APL2 (AP-1 complex subunit beta-1), Saccharomyces cerevisiae

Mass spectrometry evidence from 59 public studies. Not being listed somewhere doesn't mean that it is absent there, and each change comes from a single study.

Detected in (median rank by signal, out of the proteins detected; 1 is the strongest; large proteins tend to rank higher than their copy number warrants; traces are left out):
- cultured cells  #1500 of 3500 (54 studies, middle half 1100 to 1900)
- meiotic cells  #1600 of 2600 (1 study)

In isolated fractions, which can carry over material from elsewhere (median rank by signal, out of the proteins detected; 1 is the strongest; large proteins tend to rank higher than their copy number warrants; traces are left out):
- cultured cells, crude membranes  #720 of 3500 (1 study)
- cultured cells, 78,000 g pellet  #800 of 2800 (1 study)
- cultured cells, carbonate-washed membranes  #820 of 2900 (1 study)
- cultured cells, chromatin  #1000 of 4300 (2 studies)

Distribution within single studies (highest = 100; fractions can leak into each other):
- fractions of cultured cells: 78,000 g pellet 100, 24,000 g pellet 59, cytosol 48, 12,000 g pellet 47, down to 1,000 g pellet 32

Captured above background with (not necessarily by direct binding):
- eGFP-Atg8 pull-down (wild-type Ede1) vs untagged control [anti-GFP pull-downs from rapamycin-treated Saccharomyces cerevisiae cells]: quantified only in Atg8 with Ede1 (n=4)

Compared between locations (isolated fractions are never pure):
- pellet vs supernatant fraction, unstressed [high-speed sedimentation fractions of cross-linked lysate of Saccharomyces cerevisiae cells expressing Myc-tagged Tpk3]: 2.1× higher (n=3)
- Elo3-isolated ER membranes vs whole cell lysate [Saccharomyces cerevisiae cells expressing Elo3 bait grown in SCD complete medium]: 1.3× higher (n=3)
- Rtn1-isolated ER membranes vs whole cell lysate [Saccharomyces cerevisiae cells expressing Rtn1 bait grown in SCD complete medium]: 1.7× higher (n=3)

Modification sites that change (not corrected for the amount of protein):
- S287 phosphorylation (P36000): rapamycin for 1 h vs untreated, in npr1 deletion cells [Saccharomyces cerevisiae cells grown in synthetic dextrose complete medium]: 2.7× higher (n=3)
- S287 phosphorylation (P36000): starvation vs exponential growth [Saccharomyces cerevisiae BY4741 cells]: 3.2× higher (n=2)
- S699 phosphorylation (P36000): nitrogen starvation vs exponential growth, wild type [Saccharomyces cerevisiae wild-type cells grown in synthetic dextrose complete medium]: 2× higher (n=6)
- S703 phosphorylation (P36000): nitrogen starvation vs exponential growth, wild type [Saccharomyces cerevisiae wild-type cells grown in synthetic dextrose complete medium]: 1.5× higher (n=6)